**Mus musculus Ferrochelatase, mitochondrial (Fech) (entries 1 to 197 of 394)**

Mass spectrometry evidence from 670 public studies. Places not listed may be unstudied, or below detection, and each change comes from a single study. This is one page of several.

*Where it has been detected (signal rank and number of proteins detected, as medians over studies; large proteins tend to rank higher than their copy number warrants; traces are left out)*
- reticulocytes	#83 of 2000 (1 study)
- reprogrammed hepatocytes	#330 of 3800 (1 study)
- lung fibroblasts	#700 of 7100 (1 study)
- pelvis	#700 of 6100 (1 study)
- femur	#720 of 6200 (1 study)
- left ventricle	#650 of 4700 (6 studies, 420 to 940)
- forearm bone	#800 of 6400 (1 study)
- muscle	#600 of 3500 (3 studies, 430 to 880)
- hepatocytes	#650 of 3900 (5 studies, 390 to 2200)
- hepatoma cells	#980 of 8600 (1 study)
- diaphragm	#840 of 6100 (1 study)
- astrocytes	#910 of 6800 (2 studies, 650 to 1200)
- bone marrow	#740 of 4400 (4 studies, 570 to 950)
- cardiomyocytes	#480 of 1800 (3 studies, 450 to 560)
- colon epithelium (Mus musculus with Citrobacter rodentium)	#900 of 6300 (1 study)
- liver	#780 of 4600 (92 studies, middle half 610 to 970)
- skeletal muscle fibers	#500 of 1800 (1 study)
- right ventricle	#800 of 4800 (4 studies, 480 to 1000)
- heart	#700 of 3500 (34 studies, middle half 510 to 810)
- intestinal epithelial cells	#1000 of 7300 (1 study)
- calvaria	#820 of 4600 (1 study)
- thalamus	#1200 of 8800 (1 study)
- lymph node fibroblastic reticular cells	#650 of 2800 (1 study)
- kidney tubules	#970 of 6100 (2 studies, 720 to 1200)
- gastric epithelial cells	#830 of 4400 (1 study)
- spermatocytes	#1100 of 7000 (1 study)
- heart infarct border zone	#680 of 2900 (1 study)
- peritoneal mast cells	#870 of 4700 (1 study)
- trachea	#460 of 1300 (1 study)
- dorsal root ganglion	#1100 of 7900 (3 studies, 1100 to 1400)
- soleus muscle	#870 of 4500 (6 studies, 690 to 970)
- tibialis anterior muscle	#590 of 2000 (3 studies, 540 to 1000)
- left atrium	#980 of 5300 (2 studies, 830 to 1100)
- GT1-7 cells	#830 of 3700 (1 study)
- nucleus accumbens	#820 of 3600 (2 studies, 730 to 920)
- kidney	#930 of 4600 (27 studies, middle half 760 to 1200)
- renal proximal tubule cells	#620 of 2000 (1 study)
- muscle-tendon junction	#810 of 3400 (1 study)
- extensor digitorum longus muscle	#810 of 3400 (2 studies, 800 to 820)
- right atrium	#1000 of 5500 (2 studies, 830 to 1200)
- Purkinje cells	#730 of 2600 (1 study)
- forebrain	#1200 of 7600 (1 study)
- brain endothelial cells	#1000 of 4900 (4 studies, 850 to 1500)
- heart left ventricle	#730 of 2500 (6 studies, 250 to 2000)
- frontal cortex	#1100 of 5400 (2 studies, 960 to 1200)
- pericytes	#1000 of 5000 (1 study)
- aortic root	#730 of 2400 (1 study)
- gastrocnemius muscle	#820 of 3100 (6 studies, 650 to 910)
- striatum	#1200 of 6100 (6 studies, 920 to 1300)
- skeletal muscle	#860 of 3300 (15 studies, middle half 680 to 970)
- pancreatic islets	#1100 of 5700 (6 studies, 1000 to 1400)
- dentate gyrus	#1000 of 4700 (1 study)
- subcutaneous adipose tissue	#1200 of 6200 (2 studies)
- spleen	#1200 of 6300 (12 studies, middle half 590 to 1400)
- tendon	#840 of 3000 (2 studies, 730 to 950)
- prefrontal cortex	#1200 of 5600 (4 studies, 940 to 1400)
- C2C12 cells	#1200 of 6100 (2 studies, 1200 to 1300)
- quadriceps muscle	#900 of 3100 (3 studies, 490 to 920)
- rectus femoris muscle	#830 of 2700 (1 study)
- colon epithelial cells	#1200 of 5800 (4 studies, 910 to 1500)
- Neuro-2a cells	#1400 of 6900 (3 studies, 1200 to 1600)
- gonadal white adipocytes	#1400 of 7600 (1 study)
- C2C12 myotubes	#1000 of 3700 (4 studies, 410 to 2000)
- epididymal white adipose tissue	#1200 of 4800 (5 studies, 1000 to 2000)
- pulmonary artery smooth muscle cells	#810 of 2200 (1 study)
- cortical astrocytes	#1400 of 6500 (1 study)
- brown adipose tissue	#1200 of 4300 (11 studies, middle half 1000 to 1500)
- ventral tegmental area	#1000 of 3200 (1 study)
- liver-recruited macrophages	#1200 of 4600 (1 study)
- primary myoblasts	#1300 of 5000 (2 studies, 940 to 1600)
- cultured microglia	#1500 of 7000 (1 study)
- NSC-34 cells	#1500 of 6300 (1 study)
- kidney cortex	#770 of 1700 (2 studies, 580 to 960)
- primary hepatocytes	#1300 of 4900 (2 studies, 1200 to 1400)
- visceral adipose tissue	#1500 of 6300 (2 studies, 1300 to 1700)
- Hepa 1-6 cells	#1500 of 6100 (2 studies, 1000 to 1900)
- cerebral cortex	#1300 of 5000 (13 studies, middle half 1200 to 1600)
- skin fibroblasts	#1400 of 5400 (1 study)
- hippocampus	#1200 of 4200 (43 studies, middle half 1100 to 1500)
- peritoneal macrophages	#1600 of 6800 (1 study)
- corpus callosum	#1400 of 5100 (2 studies, 1300 to 1400)
- circle of Willis	#1200 of 4000 (1 study)
- aortic arch	#800 of 1700 (1 study)
- sciatic nerve	#1600 of 6400 (5 studies, 1400 to 2800)
- LLC cells	#1400 of 5500 (1 study)
- triceps brachii muscle	#880 of 2000 (1 study)
- neural stem cells	#1300 of 4000 (3 studies, 900 to 4200)
- cerebellum	#1500 of 5500 (9 studies, middle half 1400 to 1600)
- fibroblasts	#1600 of 6400 (2 studies, 990 to 2200)
- cortical thymic epithelial cells	#1100 of 2900 (1 study)
- thoracic aorta	#1800 of 7900 (1 study)
- sperm	#1300 of 4200 (3 studies, 820 to 1600)
- subcutaneous white adipose tissue	#1600 of 6100 (3 studies, 950 to 1700)
- TtT/GF cells	#910 of 2000 (1 study)
- brain	#1400 of 4400 (42 studies, middle half 1200 to 1500)
- muscle stem cells	#1600 of 5900 (2 studies, 1100 to 2100)
- glomerulus	#1500 of 5100 (4 studies, 930 to 3100)
- glomeruli	#2100 of 9700 (1 study)
- gonadal adipose tissue	#1700 of 6400 (1 study)
- mixed forebrain culture	#1200 of 3300 (1 study)
- hypothalamus	#1700 of 6200 (6 studies, 1300 to 2100)
- adipose tissue	#1700 of 6500 (1 study)
- microglia	#1700 of 6000 (9 studies, middle half 1500 to 2400)
- liver endothelial cells	#1400 of 4100 (1 study)
- pancreas	#1900 of 7400 (2 studies, 1800 to 2000)
- splenic red pulp macrophages	#1800 of 6400 (1 study)
- hippocampal neurons	#1900 of 7300 (2 studies, 1200 to 2700)
- testis	#1700 of 5500 (8 studies, middle half 1500 to 1900)
- calvarial osteoblasts	#1600 of 4800 (1 study)
- kidney glomerulus	#2200 of 8800 (1 study)
- paw skin	#1900 of 6900 (2 studies, 1600 to 2200)
- spinal cord stem cell cultures	#1600 of 4900 (1 study)
- liver sinusoidal endothelial cells	#1900 of 6500 (1 study)
- Y1 cells	#1400 of 3400 (1 study)
- glomerular endothelial cells	#1500 of 4000 (1 study)
- MEF cells	#1700 of 5100 (1 study)
- NCU10K cells	#1500 of 3600 (1 study)
- cecum	#1600 of 4200 (1 study)
- dorsal root ganglion macrophages	#1100 of 1900 (1 study)
- stomach	#2100 of 7700 (3 studies, 2100 to 2900)
- B16-F10 cells	#2100 of 7400 (1 study)
- NIH-3T3 cells	#1800 of 5300 (6 studies, 430 to 3200)
- cortex	#1400 of 3400 (4 studies, 760 to 1800)
- abscess interface (Mus musculus with Staphylococcus aureus)	#1200 of 2200 (1 study)
- mesangial cells	#1500 of 3500 (1 study)
- flexor digitorum brevis muscle	#1000 of 1700 (1 study)
- cortico-hippocampal neurons	#1600 of 3800 (1 study)
- peritoneal exudate cells	#1800 of 4700 (1 study)
- olfactory bulb	#1500 of 3600 (3 studies, 1100 to 1700)
- N9 microglia	#2000 of 6300 (1 study)
- embryonic fibroblasts	#2000 of 5900 (22 studies, middle half 1500 to 2700)
- kidney (Mus musculus with Mouse kidney parvovirus)	#1200 of 2100 (1 study)
- EpH4 cells	#1100 of 1800 (1 study)
- primary neurons	#2500 of 9200 (1 study)
- ovary	#2200 of 6900 (2 studies, 2000 to 2300)
- spinal cord	#1500 of 3300 (5 studies, 560 to 1600)
- preCFU-E bone marrow progenitors	#1700 of 4400 (1 study)
- mIMCD-3 cells	#1900 of 5100 (2 studies, 1700 to 2100)
- induced regulatory T cells	#1600 of 3800 (1 study)
- Hoxb8-derived macrophages	#1800 of 4300 (1 study)
- KPK cells	#1600 of 3700 (1 study)
- CLU177 cells	#1700 of 4100 (1 study)
- submandibular gland	#1700 of 3900 (1 study)
- neural retina	#2200 of 6200 (2 studies, 1900 to 2500)
- podocytes	#2000 of 5500 (2 studies, 1800 to 2200)
- kidney medullary cells	#1800 of 4200 (1 study)
- preosteoclasts	#2100 of 5600 (1 study)
- proximal colon	#2200 of 5900 (1 study)
- cortical cultures	#1800 of 4200 (1 study)
- sublingual gland	#1800 of 3900 (1 study)
- mini-oocytes	#2200 of 6000 (1 study)
- pancreatic cancer organoids	#2000 of 5100 (1 study)
- lung	#2200 of 5800 (17 studies, middle half 1800 to 2900)
- large intestine	#2500 of 7300 (1 study)
- KP-1 cells	#1800 of 3600 (1 study)
- retina	#2000 of 4500 (9 studies, middle half 1700 to 2500)
- aorta	#2000 of 4400 (3 studies, 1800 to 2400)
- prostate	#1700 of 3100 (2 studies, 1500 to 1800)
- spinal cord neural stem cells	#2200 of 5400 (1 study)
- alveolar type 2 cells	#1800 of 3700 (1 study)
- γδT17 cells	#2400 of 6100 (1 study)
- bone marrow-derived macrophages	#2400 of 6200 (8 studies, middle half 1800 to 2800)
- hippocampal CA pyramidal cell layer	#1900 of 3800 (1 study)
- brainstem	#1800 of 3300 (1 study)
- distal colon	#2400 of 6000 (1 study)
- motor cortex	#1400 of 2100 (1 study)
- tenocytes	#2500 of 6200 (1 study)
- jejunum	#2700 of 7600 (2 studies, 2700 to 2800)
- T cells	#2500 of 6100 (3 studies, 1700 to 3300)
- round spermatids	#2500 of 6100 (2 studies, 2200 to 2800)
- cardiac outflow tract	#2500 of 6200 (1 study)
- lineage-negative bone marrow cells	#2000 of 4000 (1 study)
- skin	#2400 of 5400 (2 studies, 1000 to 3700)
- alveolar macrophages	#2000 of 4000 (1 study)
- small intestine epithelium	#2100 of 4200 (2 studies, 1900 to 2300)
- intestine	#2800 of 7600 (3 studies, 2500 to 4200)
- cortical cultures (Mus musculus with Human alphaherpesvirus 1)	#2100 of 4100 (1 study)
- cultured hippocampal neurons	#2200 of 4400 (1 study)
- pluripotent stem cells	#2800 of 7000 (1 study)
- small intestine	#2600 of 6000 (2 studies, 2300 to 2900)
- CD4+ T cells	#2800 of 7100 (5 studies, 2100 to 4900)
- superior mesenteric artery	#1700 of 2400 (1 study)
- medial prefrontal cortex	#1700 of 2400 (1 study)
- cortical GFP-negative cells	#2100 of 3900 (2 studies, 2100 to 2200)
- fetal liver HSPCs	#1900 of 3300 (1 study)
- cortical neurons (Mus musculus with West Nile virus)	#2400 of 4800 (1 study)
- AML12 cells	#2200 of 4100 (3 studies, 2100 to 2500)
- colon (Mus musculus with Citrobacter rodentium)	#2300 of 4700 (1 study)
- intestinal crypts	#2200 of 4100 (1 study)
- forebrain excitatory neurons	#2300 of 4700 (1 study)
- MIN6 cells	#3100 of 8300 (1 study)
- forepaw	#2000 of 3500 (1 study)
- macrophages	#2600 of 5500 (2 studies, 1500 to 3600)
- cortical neurons	#2600 of 5500 (6 studies, 900 to 3200)
- spermatogonia	#2700 of 5900 (2 studies, 2400 to 3000)
- IMG microglial cells	#3100 of 7700 (2 studies, 2700 to 3400)
- RAW264.7 cells	#2500 of 5100 (4 studies, 1300 to 2700)